**Proximity labelling around S-adenosylmethionine synthetase in blood-stage Plasmodium falciparum (1 to 215 of 430)**

S-adenosylmethionine synthetase (SAMS) makes S-adenosylmethionine from methionine and ATP. S-adenosylmethionine is the main methyl donor for DNA, RNA and histone methylation and also feeds polyamine synthesis. In Plasmodium falciparum NF54 parasites grown in human red blood cells, SAMS was fused to GFP and the bacterial biotin ligase BirA, which attaches biotin to proteins close to the fusion. Biotinylated proteins were captured on streptavidin beads from schizont lysates and compared with captures from wild-type NF54 parasites, which lack the ligase.

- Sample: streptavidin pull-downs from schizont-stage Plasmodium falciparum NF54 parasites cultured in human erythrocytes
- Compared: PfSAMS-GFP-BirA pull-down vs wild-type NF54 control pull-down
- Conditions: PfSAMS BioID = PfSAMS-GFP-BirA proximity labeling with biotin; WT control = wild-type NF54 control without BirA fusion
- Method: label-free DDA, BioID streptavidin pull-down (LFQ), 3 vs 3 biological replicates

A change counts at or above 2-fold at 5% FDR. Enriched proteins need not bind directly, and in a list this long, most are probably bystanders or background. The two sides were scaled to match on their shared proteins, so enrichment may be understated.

Of 997 proteins tested, 430 were enriched.

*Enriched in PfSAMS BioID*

| Symbol | Protein name | Fold | Replicates agreeing |
| --- | --- | --- | --- |
| PfSAMS | S-adenosylmethionine synthase | 33x | 3/3 |
| PF3D7_0904800 | Replication protein A1, small | 25x | 3/3 |
| PF3D7_1138500 | protein-serine/threonine phosphatase | 22x | 3/3 |
| PF3D7_1003600 | Inner membrane complex protein 1c, putative | 19x | 3/3 |
| PF3D7_0525800 | Inner membrane complex protein 1g, putative | 15x | 3/3 |
| VPS26 | Vacuolar protein sorting-associated protein 26 | 8.9x | 3/3 |
| PF3D7_0624600 | SNF2 helicase, putative | 8.1x | 3/3 |
| PF3D7_0918900 | glutamate--cysteine ligase | 8x | 3/3 |
| PF3D7_1230700 | Protein transport protein SEC13 | 7.7x | 3/3 |
| PFL0595c | Glutathione peroxidase | 7.2x | 3/3 |
| PF3D7_0303200 | phosphatidate phosphatase | 7x | 3/3 |
| PF3D7_1362200 | RuvB-like helicase | 7x | 3/3 |
| PF3D7_1308200 | carbamoyl-phosphate synthase (ammonia) | 6.7x | 3/3 |
| PF3D7_0419600 | Ran-specific GTPase-activating protein 1, putative | 6.7x | 3/3 |
| PFC0805w | DNA-directed RNA polymerase | 6.7x | 3/3 |
| M18AAP | Aspartyl aminopeptidase | 6.7x | 3/3 |
| PF3D7_1132300 | CST complex subunit STN1 | 6.5x | 3/3 |
| PF10_0111 | Proteasome subunit beta type | 6.5x | 3/3 |
| PF3D7_0627800 | acetate--CoA ligase | 6.2x | 3/3 |
| PF3D7_1310700 | RNA-binding protein, putative | 6.1x | 3/3 |
| PF14_0676 | Proteasome subunit beta type | 6x | 3/3 |
| PF3D7_1145400 | Dynamin-like protein | 5.5x | 3/3 |
| PF3D7_1414300 | 60S ribosomal protein L10, putative | 5.4x | 3/3 |
| GST | Glutathione S-transferase | 5.3x | 3/3 |
| PF3D7_1439700 | Leucine carboxyl methyltransferase 1 | 5.2x | 3/3 |
| PF3D7_1213900 | Translation initiation factor eIF2B subunit epsilon | 5.2x | 3/3 |
| PF3D7_0108000 | Proteasome subunit beta | 5.1x | 3/3 |
| PF3D7_1442100 | Replication factor A protein 3, putative | 5x | 3/3 |
| PF3D7_1106000 | RuvB-like helicase | 5x | 3/3 |
| PF3D7_1003800 | U5 small nuclear ribonucleoprotein component, putative | 4.9x | 3/3 |
| PFB0715w | DNA-directed RNA polymerase | 4.8x | 3/3 |
| PF11_0280 | Small nuclear ribonucleoprotein F | 4.8x | 3/3 |
| PF3D7_1208900 | Protein phosphatase PPM11, putative | 4.7x | 3/3 |
| PF14_0100 | CTP synthase | 4.7x | 3/3 |
| PF3D7_0317000 | Proteasome subunit alpha type-3, putative | 4.7x | 3/3 |
| PF3D7_0923000 | DNA-directed RNA polymerase II subunit RPB3, putative | 4.6x | 3/3 |
| PF3D7_1316600 | choline-phosphate cytidylyltransferase | 4.6x | 3/3 |
| PF3D7_1474800 | Proteasome subunit alpha type-1, putative | 4.5x | 3/3 |
| PF3D7_0308600 | Pre-mRNA-processing factor 19 | 4.4x | 3/3 |
| PF3D7_0405400 | Pre-mRNA-processing-splicing factor 8, putative | 4.2x | 3/3 |
| PF3D7_1008400 | 26S proteasome regulatory subunit 4 homolog | 4.1x | 3/3 |
| MAL8P1.142 | Proteasome subunit beta type | 4x | 3/3 |
| PF3D7_0807500 | Proteasome subunit alpha type-6, putative | 3.8x | 3/3 |
| PF3D7_1248900 | 26S protease regulatory subunit 8, putative | 3.8x | 3/3 |
| PF13_0282 | Proteasome subunit alpha type | 3.8x | 3/3 |
| PF3D7_1450100 | Signal recognition particle 54 kDa protein | 3.8x | 3/3 |
| PF3D7_0608500 | Proteasome subunit alpha type-2 | 3.8x | 3/3 |
| PF11_0048 | Casein kinase II subunit beta | 3.8x | 3/3 |
| PF3D7_0812100 | Proteasome activator complex subunit 4, putative | 3.7x | 3/3 |
| PF3D7_1108400 | non-specific serine/threonine protein kinase | 3.7x | 3/3 |
| PfCK2beta2 | Casein kinase II subunit beta | 3.6x | 3/3 |
| PF3D7_1117700 | GTP-binding nuclear protein | 3.6x | 3/3 |
| PF3D7_0306800 | CCT-beta | 3.6x | 3/3 |
| DHPS |  | 3.6x | 3/3 |
| MAL13P1.270 | Proteasome subunit alpha type | 3.5x | 3/3 |
| PF3D7_1457300 | MA3 domain-containing protein, putative | 3.5x | 3/3 |
| PF3D7_1205600 | Tetratricopeptide repeat protein, putative | 3.5x | 3/3 |
| PF3D7_1238100 | Calcyclin-binding protein | 3.5x | 3/3 |
| PF3D7_0912900 | 26S proteasome regulatory subunit RPN8, putative | 3.4x | 3/3 |
| PF3D7_0802000 | Glutamate dehydrogenase, putative | 3.4x | 3/3 |
| PF3D7_0629100 | nicotinate phosphoribosyltransferase | 3.4x | 3/3 |
| PFD0725c | ATPase ASNA1 homolog | 3.3x | 3/3 |
| PF3D7_0518300 | Proteasome subunit beta | 3.3x | 3/3 |
| PF3D7_1412100 | Mini-chromosome maintenance complex-binding protein, putative | 3.3x | 3/3 |
| PP1 | Serine/threonine-protein phosphatase | 3.3x | 3/3 |
| PF3D7_0422500 | Pre-mRNA-splicing helicase BRR2, putative | 3.2x | 3/3 |
| PF3D7_1416900 | Prefoldin subunit 2, putative | 3.2x | 3/3 |
| PF3D7_1414800 | Sm protein B | 3.2x | 3/3 |
| PF3D7_0821700 | Large ribosomal subunit protein eL22 | 3.2x | 3/3 |
| PF3D7_1017900 | 26S proteasome regulatory subunit p55, putative | 3.2x | 3/3 |
| PF3D7_1405600 | Ribonucleoside-diphosphate reductase small chain, putative | 3.1x | 3/3 |
| PF14_0366 | DNA primase small subunit | 3.1x | 3/3 |
| PF3D7_0606700 | Coatomer alpha subunit, putative | 3.1x | 3/3 |
| PF3D7_1223100 | cAMP-dependent protein kinase regulatory subunit | 3.1x | 3/3 |
| PF3D7_1306400 | 26S protease regulatory subunit 10B, putative | 3x | 3/3 |
| PF3D7_0717700 | serine--tRNA ligase | 3x | 3/3 |
| PF3D7_0910100 | Exportin-7, putative | 3x | 3/3 |
| PFD6 | Probable prefoldin subunit 6 | 3x | 3/3 |
| PF3D7_1311500 | 26S protease regulatory subunit 7, putative | 2.9x | 3/3 |
| PF3D7_1130400 | 26S protease regulatory subunit 6A, putative | 2.9x | 3/3 |
| PF3D7_0303000 | Vesicle-fusing ATPase | 2.9x | 3/3 |
| PF3D7_0320800 | RNA helicase | 2.8x | 3/3 |
| PF3D7_1437900 | HSP40, subfamily A | 2.8x | 3/3 |
| PF3D7_0109800 | phenylalanine--tRNA ligase | 2.8x | 3/3 |
| PF3D7_0413600 | 26S protease regulatory subunit 6B, putative | 2.8x | 3/3 |
| PF3D7_0621900 | Signal recognition particle subunit SRP68 | 2.8x | 3/3 |
| PF3D7_0422700 | RNA helicase | 2.8x | 3/3 |
| PF3D7_0315100 | Eukaryotic translation initiation factor 4E | 2.7x | 3/3 |
| PF3D7_1237000 | SUMO-activating enzyme subunit | 2.6x | 3/3 |
| PFI0755c | Probable ATP-dependent 6-phosphofructokinase | 2.6x | 3/3 |
| PF3D7_0708400 | Heat shock protein 90 | 2.6x | 3/3 |
| PF3D7_0922100 | Ubiquitin-like protein, putative | 2.6x | 3/3 |
| PF3D7_1010600 | Eukaryotic translation initiation factor 2 subunit beta | 2.5x | 3/3 |
| PF3D7_0306900 | 40S ribosomal protein S23, putative | 2.5x | 3/3 |
| PF3D7_1033100 | S-adenosylmethionine decarboxylase/ornithine decarboxylase | 2.5x | 3/3 |
| PF3D7_0306200 | Activator of Hsp90 ATPase | 2.5x | 3/3 |
| CK1 | Casein kinase I | 2.5x | 3/3 |
| PF3D7_1355500 | Serine/threonine-protein phosphatase T | 2.4x | 3/3 |
| PF3D7_1422800 | Actin-related protein, putative | 2.4x | 3/3 |
| PF3D7_1015800 | Ribonucleoside-diphosphate reductase small chain, putative | 2.4x | 3/3 |
| DHFR-TS | Bifunctional dihydrofolate reductase-thymidylate synthase | 2.4x | 3/3 |
| PF3D7_1331800 | 60S ribosomal protein L23, putative | 2.4x | 3/3 |
| PF3D7_1104200 | Chromatin remodeling protein | 2.4x | 3/3 |
| PF3D7_1419700 | eIF3h C-terminal domain-containing protein | 2.4x | 3/3 |
| PF3D7_1030500 | 26S proteasome regulatory subunit RPN9, putative | 2.4x | 3/3 |
| PF3D7_1244100 | N-alpha-acetyltransferase 15, NatA auxiliary subunit, putative | 2.4x | 3/3 |
| PF3D7_1302100 | Gamete antigen 27/25 | 2.3x | 3/3 |

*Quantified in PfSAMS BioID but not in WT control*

| Gene | Protein | Replicates detected |
| --- | --- | --- |
| PF3D7_0730900 | EMP1-trafficking protein | 3/3 |
| PF3D7_1421400 | DNA-directed RNA polymerase III subunit RPC6 | 3/3 |
| PF3D7_1138000 | Sox C-terminal domain-containing protein | 3/3 |
| PF3D7_0931800 | Proteasome subunit beta type-6, putative | 3/3 |
| PF3D7_1014900 | Uncharacterized protein | 3/3 |
| PF3D7_0913900 | arginine--tRNA ligase | 3/3 |
| PF3D7_1121600 | Exported protein 1 | 3/3 |
| PF3D7_1420200 | Myosin-specific chaperone UNC, putative | 3/3 |
| PF3D7_1036800 | Acetyl-CoA transporter, putative | 3/3 |
| PF3D7_1032800 | Leucine-rich repeat protein | 3/3 |
| PF3D7_0304200 | EH domain-containing protein | 3/3 |
| PF3D7_0717100 | Macro domain-containing protein | 3/3 |
| PF3D7_0629800 | Cullin-like protein, putative | 3/3 |
| PF3D7_0423500 | Glideosome associated protein with multiple membrane spans 2 | 3/3 |
| PF3D7_1235300 | CCR4-NOT transcription complex subunit 4, putative | 3/3 |
| PF3D7_1006700 | Uncharacterized protein | 3/3 |
| PF3D7_1012700 | protein-serine/threonine phosphatase | 3/3 |
| PF3D7_1147300 | Uncharacterized protein | 3/3 |
| PF3D7_1336800 | Nuclear migration protein nudC | 3/3 |
| PF3D7_0607600 | Spindle assembly abnormal protein 6, putative | 3/3 |
| PF3D7_0704000 | Uncharacterized protein | 3/3 |
| PF3D7_0811500 | Histone-arginine methyltransferase CARM1, putative | 3/3 |
| PF3D7_0110400 | DNA-directed RNA polymerase II subunit RPB9, putative | 3/3 |
| PF3D7_1142600 | 60S ribosomal protein L35ae, putative | 3/3 |
| PF13_0156 | Proteasome subunit beta type | 3/3 |
| PK4 | Eukaryotic translation initiation factor 2-alpha kinase PK4 | 3/3 |
| PF3D7_1242600 | Protein farnesyltransferase/geranylgeranyltransferase type-1 subunit alpha | 3/3 |
| PF3D7_0904600 | Ubiquitin specific protease, putative | 3/3 |
| PF3D7_1233600 | RING-type E3 ubiquitin transferase | 3/3 |
| PF3D7_1147500 | Protein farnesyltransferase subunit beta | 3/3 |
| PF3D7_1128000.2 | Uncharacterized protein | 3/3 |
| PF3D7_1435500 | Clathrin light chain | 3/3 |
| PF3D7_0511300 | MORN repeat protein, putative | 3/3 |
| PF3D7_1309100 | 60S ribosomal protein L24, putative | 3/3 |
| PF3D7_1125500 | Small nuclear ribonucleoprotein Sm D1 | 3/3 |
| PF3D7_1366300 | Uncharacterized protein | 3/3 |
| PF3D7_0216400 | Vacuolar protein sorting-associated protein 45 | 3/3 |
| PF3D7_0727800 | Cation transporting ATPase, putative | 3/3 |
| PF3D7_0919800 | Oxidation resistance protein 1 | 3/3 |
| PF3D7_0305200 | GRIP and coiled-coil domain-containing protein | 3/3 |
| PF3D7_1107800 | AP2 domain transcription factor, putative | 3/3 |
| PF3D7_0727900 | 3'-5' exonuclease domain-containing protein | 3/3 |
| PF3D7_1350200 | Small nuclear ribonucleoprotein E | 3/3 |
| PF3D7_0312300 | 26S proteasome regulatory subunit RPN12, putative | 3/3 |
| PF3D7_1345800 | Uncharacterized protein | 3/3 |
| PF3D7_1119900 | Protein transport protein SEC16, putative | 3/3 |
| PF3D7_0418700 | RNA-binding protein NOB1, putative | 3/3 |
| PF3D7_1125900 | XTBD domain-containing protein, putative | 3/3 |
| PF3D7_0321500 | Peptidase, putative | 3/3 |
| PFI0220w | Prefoldin subunit 4 | 3/3 |
| PF3D7_1031700 | Protein phosphatase inhibitor 3 | 3/3 |
| PF3D7_1412400 | PIPK domain-containing protein | 3/3 |
| PF3D7_0526200.2 | ADP-ribosylation factor GTPase-activating protein, putative | 3/3 |
| PF3D7_0310700 | Trafficking protein particle complex subunit | 3/3 |
| PF3D7_1241200 | Uncharacterized protein | 3/3 |
| PF3D7_1370300 | Membrane associated histidine-rich protein 1 | 3/3 |
| PF3D7_0520200 | Mediator of RNA polymerase II transcription subunit 17, putative | 3/3 |
| PF3D7_1307000 | Exosome complex component RRP40, putative | 3/3 |
| PF3D7_1238500 | Uncharacterized protein | 3/3 |
| PF3D7_0726400 | Uncharacterized protein | 3/3 |
| PF3D7_0708100 | DNA-directed RNA polymerases I, II, and III subunit RPABC5 | 3/3 |
| PF3D7_1360900.1 | RNA-binding protein, putative | 3/3 |
| PF3D7_0922800 | Uncharacterized protein | 3/3 |
| PF3D7_1113300 | UDP-galactose transporter, putative | 3/3 |
| PF3D7_0909800 | Small nuclear ribonucleoprotein Sm D3 | 3/3 |
| PF3D7_0710200 | Uncharacterized protein | 3/3 |
| PF3D7_1344100 | Oxidation resistance protein 1 | 3/3 |
| PF3D7_1344700 | Uncharacterized protein | 3/3 |
| PF3D7_1346400 | VPS13 domain-containing protein, putative | 3/3 |
| PF3D7_0317700 | CPSF (Cleavage and polyadenylation specific factor), subunit A, putative | 3/3 |
| PF3D7_1326400 | Translation initiation factor eIF2B subunit gamma | 3/3 |
| PF3D7_0413500 | Serine/threonine-protein phosphatase PGAM5, mitochondrial | 3/3 |
| PFC0245c | Protein DOP1 homolog PFC0245c | 3/3 |
| PF13_0023 | Probable DNA-directed RNA polymerase II subunit RPB11 | 3/3 |
| PF3D7_1203900 | Ubiquitin-conjugating enzyme E2 | 3/3 |
| PF13_0323 | Protein arginine N-methyltransferase | 3/3 |
| PF3D7_0803600.1 | GRAM domain-containing protein | 3/3 |
| PF3D7_0608900 | Uncharacterized protein | 3/3 |
| MAL7P1.147 | Ubiquitin carboxyl-terminal hydrolase | 3/3 |
| PF3D7_0822900 | Uncharacterized protein | 3/3 |
| PF3D7_1430300 | diphosphoinositol-pentakisphosphate 1-kinase | 3/3 |
| PF3D7_0412200 | Uncharacterized protein | 3/3 |
| PF3D7_0719900 | Trs120/TRAPPC9 first Ig-like domain-containing protein | 3/3 |
| PF3D7_0619000.1 | FPL domain-containing protein | 3/3 |
| PF3D7_1002700 | Uncharacterized protein | 3/3 |
| PF3D7_0419900 | Phosphatidylinositol 4-kinase, putative | 3/3 |
| PF3D7_1210300 | Proteasome assembly chaperone 4 | 3/3 |
| PF3D7_0804900 | GTPase-activating protein, putative | 3/3 |
| PF3D7_1227800 | Elongator complex protein 3, putative | 3/3 |
| PF3D7_0305300 | Transporter, putative | 3/3 |
| PF3D7_1250600 | Translation initiation factor eIF2B subunit beta | 3/3 |
| PF3D7_0934100 | DNA 5'-3' helicase | 3/3 |
| PF3D7_1426800 | Uncharacterized protein | 3/3 |
| PF3D7_1213700 | DNA-directed RNA polymerases I, II, and III subunit RPABC3 | 3/3 |
| PF3D7_0720200 | P53 and DNA damage-regulated protein 1 | 3/3 |
| PF3D7_0704600 | HECT-type E3 ubiquitin transferase | 3/3 |
| PF3D7_0316600 | Formate-nitrite transporter | 3/3 |
| PFB0795w | ATP synthase subunit alpha | 3/3 |
| PF3D7_1364500 | Exosome complex component RRP45, putative | 3/3 |
| PF3D7_0309300 | carnosine N-methyltransferase | 3/3 |
| PF3D7_0615800 | Conserved oligomeric Golgi complex subunit 4, putative | 3/3 |
| PF3D7_0723600 | Proteasome assembly chaperone 4, putative | 3/3 |
| PF3D7_1462100 | Uncharacterized protein | 3/3 |
| PF3D7_1442900 | Protein transport protein SEC7, putative | 3/3 |
| PF3D7_0316700 | Protein YOP1, putative | 3/3 |
| PF3D7_0913600 | Uncharacterized protein | 3/3 |
| PF3D7_0529400.2 | Uncharacterized protein | 3/3 |
| MAL13P1.336 | Uncharacterized protein MAL13P1.336 | 3/3 |

The SAMS bait itself is the most enriched protein. Partners that make sense for a cytosolic and nuclear enzyme include replication protein A subunits, RuvB-like helicases, an SNF2 helicase, RNA polymerase subunits and several proteasome subunits. Proximity labelling reports nearness rather than direct binding, so the list also contains inner membrane complex proteins and exported proteins such as EXP1 and an EMP1-trafficking protein, which are unlikely to be true SAMS partners. The study describes the triplicate samples as technical replicates in its methods, so the three samples per group may be repeated measurements of single pull-downs rather than independent cultures.